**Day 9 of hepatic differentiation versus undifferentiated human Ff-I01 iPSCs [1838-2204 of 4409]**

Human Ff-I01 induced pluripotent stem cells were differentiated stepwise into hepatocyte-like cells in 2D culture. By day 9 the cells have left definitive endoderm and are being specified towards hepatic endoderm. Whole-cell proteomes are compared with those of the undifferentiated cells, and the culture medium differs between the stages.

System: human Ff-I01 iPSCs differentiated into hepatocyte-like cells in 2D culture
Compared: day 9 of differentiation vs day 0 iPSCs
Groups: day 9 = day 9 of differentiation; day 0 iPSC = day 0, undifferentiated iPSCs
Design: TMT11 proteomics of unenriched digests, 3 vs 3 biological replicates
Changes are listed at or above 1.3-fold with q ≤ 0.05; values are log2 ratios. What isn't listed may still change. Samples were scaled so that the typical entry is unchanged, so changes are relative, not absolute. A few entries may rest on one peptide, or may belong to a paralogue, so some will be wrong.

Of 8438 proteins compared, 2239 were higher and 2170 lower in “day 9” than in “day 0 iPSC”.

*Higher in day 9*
gene	log2_fold_change
RSPRY1	+1.3
DPP10	+1.3
RHOG	+1.3
TMEM161A	+1.3
HIP1R	+1.3
IKBIP	+1.3
TMEM131	+1.3
HMOX2	+1.3
PHF20L1	+1.3
TMEM147	+1.3
PDZD8	+1.2
GPRC5C	+1.2
LASS5	+1.2
CGN	+1.2
POFUT1	+1.2
ADAM10	+1.2
TSC22D3	+1.2
CNTNAP1	+1.2
TSPAN31	+1.2
ABCC10	+1.2
C16orf58	+1.2
NDN	+1.2
SPTLC3	+1.2
KRTCAP2	+1.2
SPRING1	+1.2
FAM8A1	+1.2
PBLD	+1.2
PGRMC1	+1.2
GOLT1B	+1.2
RBMXL1	+1.2
TUBB3	+1.2
TMED10	+1.2
VRK2	+1.2
CELSR1	+1.2
TRAPPC14	+1.2
HRAS	+1.2
LRP2	+1.2
KRI1	+1.2
RNF121	+1.2
DCUN1D3	+1.2
ABHD14A	+1.2
RDH10	+1.2
CCDC47	+1.2
GPAT4	+1.2
GOSR2	+1.2
LRRC8E	+1.2
CRELD2	+1.2
SGSH	+1.2
TDG	+1.2
BAK1	+1.2
RAB25	+1.2
BBC3	+1.2
MRPL30	+1.2
ERLIN1	+1.2
HIC2	+1.2
PHF14	+1.2
SLC38A9	+1.2
RAP2B	+1.2
PTP4A1	+1.2
E2F3	+1.2
PLEKHA6	+1.2
PATJ	+1.2
TEX264	+1.2
POMK	+1.2
LRPAP1	+1.2
ACADS	+1.2
TECR	+1.2
ITFG1	+1.2
ZNF655	+1.2
HS6ST1	+1.2
ZNF613	+1.2
EOGT	+1.2
TMEM33	+1.2
ENDOG	+1.2
SHISA2	+1.2
JCAD	+1.2
PLCD3	+1.2
CELSR3	+1.2
SRC	+1.2
TNFAIP3	+1.2
PLXNA1	+1.2
GAB2	+1.2
SUN1	+1.2
BRI3BP	+1.2
CYB5R1	+1.2
RHBDD3	+1.2
ALDH6A1	+1.2
EPHB4	+1.2
DCXR	+1.2
PTPN13	+1.2
EMD	+1.2
LAMTOR2	+1.2
SRPRB	+1.2
KDSR	+1.2
FKRP	+1.2
CTSE	+1.2
VWA1	+1.2
TMEM115	+1.2
ATP6V0D1	+1.2
DCBLD2	+1.2
CPQ	+1.2
SLC4A2	+1.2
PTPN1	+1.2
TMED9	+1.2
ANTXR2	+1.2
STT3A	+1.2
FBN1	+1.2
STX4	+1.2
RBM28	+1.2
SUCLG2	+1.2
SLC11A2	+1.2
OSTM1	+1.2
ARHGAP42	+1.2
PET117	+1.2
ERGIC3	+1.2
TMT1B	+1.2
BCL7C	+1.2
GCH1	+1.2
MMP14	+1.2
GALNS	+1.2
ERGIC1	+1.2
CYP51A1	+1.2
ATL2	+1.2
TMEM184C	+1.2
SLC47A1	+1.2
ZNF792	+1.2
SEMA5A	+1.2
TOR1AIP2	+1.1
SUV39H2	+1.1
ABCD4	+1.1
ZNF724	+1.1
RETREG3	+1.1
GNAS	+1.1
SLC1A1	+1.1
SLC35A2	+1.1
NOL4L	+1.1
DPP7	+1.1
CLPTM1	+1.1
XYLT2	+1.1
IL6ST	+1.1
NOMO1	+1.1
SLC38A10	+1.1
TAGLN2	+1.1
ZBTB34	+1.1
TMEM170A	+1.1
GPR89A	+1.1
ZDHHC7	+1.1
SNX19	+1.1
ATP6V0D2	+1.1
TMEM39A	+1.1
ATXN7	+1.1
MPZL2	+1.1
CAMLG	+1.1
GRAMD4	+1.1
TMEM129	+1.1
SPTLC1	+1.1
ZNF90	+1.1
ZNF638	+1.1
RREB1	+1.1
HSDL1	+1.1
CTSD	+1.1
KMT5A	+1.1
REEP5	+1.1
CERS1	+1.1
AMN	+1.1
GNA11	+1.1
SCAP	+1.1
TMED4	+1.1
RNF5	+1.1
RMND1	+1.1
LACTB	+1.1
IGDCC4	+1.1
PCYT2	+1.1
ERLEC1	+1.1
IDUA	+1.1
GNB2	+1.1
ERN1	+1.1
APMAP	+1.1
RHOF	+1.1
PHLDB2	+1.1
SMO	+1.1
CHD6	+1.1
NT5DC3	+1.1

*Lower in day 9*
gene	log2_fold_change
CDC27	-1.1
PPP5C	-1.1
MOB1B	-1.1
LIMK1	-1.1
TBCE	-1.1
PIN4	-1.1
STAT1	-1.1
MADD	-1.0
CSRP2	-1.0
PLAUR	-1.0
RPS16	-1.0
KPNB1	-1.0
CDC26	-1.0
MYO5C	-1.0
HMBS	-1.0
MYG1	-1.0
DDX6	-1.0
ORAOV1	-1.0
SCRN2	-1.0
FIRRM	-1.0
ARL6IP4	-1.0
HAUS7	-1.0
IMPDH1	-1.0
DICER1	-1.0
EEF2	-1.0
SLC43A1	-1.0
MYH10	-1.0
MUTYH	-1.0
STK33	-1.0
ATF7IP	-1.0
PPME1	-1.0
NUDT15	-1.0
GDAP1	-1.0
PTER	-1.0
ZNF574	-1.0
KCTD3	-1.0
PMVK	-1.0
PARP1	-1.0
UCK2	-1.0
LIMK2	-1.0
PPA1	-1.0
HDDC2	-1.0
STAT5B	-1.0
TKFC	-1.0
PRNPIP	-1.0
METTL13	-1.0
KIF1A	-1.0
FCHSD1	-1.0
UROD	-1.0
GEMIN6	-1.0
CFL1	-1.0
FLVCR1	-1.0
SMYD3	-1.0
GRHPR	-1.0
RRAS	-1.0
RBKS	-1.0
NUDT7	-1.0
CHRAC1	-1.0
USP24	-1.0
RPS6KA1	-1.0
GFUS	-1.0
BPGM	-1.0
GLRX3	-1.0
DDX19A	-1.0
IPO8	-1.0
ESD	-1.0
PMM2	-1.0
COPS8	-1.0
BLVRA	-1.0
SLC7A2	-1.0
NIF3L1	-1.0
NUDT5	-1.0
CHORDC1	-1.0
LARP7	-1.0
PHYH	-1.0
UFC1	-1.0
LCP1	-1.0
REPIN1	-1.0
HK1	-1.0
PGK1	-1.0
NHEJ1	-1.0
RAP1GAP2	-1.0
PPID	-1.0
MAP2K1	-1.0
NUDCD2	-1.0
BRAT1	-1.0
PSME3	-1.0
RAB3GAP2	-1.0
PHAX	-1.0
MMS22L	-1.0
RLIG1	-1.0
BRAP	-1.0
C15orf40	-1.0
RFC2	-1.0
NOS1AP	-1.0
LARS1	-1.0
UBR4	-1.0
SPATS2L	-1.0
IRS1	-1.0
YBX1	-1.0
UBE2D3	-1.0
FBXO21	-1.0
TRMT112	-1.0
MACIR	-1.0
MYL9	-1.0
TSNAX	-1.0
POLD2	-1.0
UBLCP1	-1.0
NME4	-1.0
RPL27	-1.0
NAE1	-1.0
PSMD10	-1.0
CASP6	-1.0
PSME1	-1.0
DNAAF10	-1.0
ZNF706	-1.0
PNO1	-1.0
DCP1B	-1.0
POLE4	-1.0
FKBP5	-1.0
GABPA	-1.0
PCIF1	-1.0
DYNC1LI1	-1.0
PRMT7	-1.0
RCCD1	-1.0
CUL1	-1.0
DNAJC7	-1.0
IGFBP2	-1.0
SESN3	-1.0
LANCL1	-1.0
GEMIN4	-1.0
PDCL3	-1.0
HSD17B4	-1.0
CMSS1	-1.0
RECQL4	-1.0
DRAP1	-1.0
CCDC28B	-1.0
UBE4B	-1.0
CENPX	-1.0
SNX12	-1.0
XPO5	-1.0
AURKB	-1.0
UBE2N	-1.0
CNBP	-1.0
GEMIN7	-1.0
GALK1	-1.0
FIGNL1	-1.0
ZNF483	-1.0
FTSJ1	-1.0
RPL15	-1.0
UBAP2L	-1.0
BROX	-1.0
MTMR2	-1.0
HSPA4	-1.0
PSMF1	-1.0
SDSL	-1.0
K7EKZ9	-1.0
TUBB	-1.0
LARP1	-1.0
ASPSCR1	-1.0
NEDD1	-1.0
PCBP1	-1.0
RPL35	-1.0
YJU2	-1.0
DDX19B	-1.0
ASL	-1.0
GNPDA1	-1.0
NCOA2	-1.0
HSBP1	-1.0
ACAD10	-1.0
EIF3M	-0.9
ACP1	-0.9
WDR19	-0.9
FHL3	-0.9
CMBL	-0.9
GSPT1	-0.9
CCDC43	-0.9
AGAP1	-0.9
C12orf57	-0.9
PAAT	-0.9
TUBA1B	-0.9
PFKM	-0.9
PYCR3	-0.9
ANKRD52	-0.9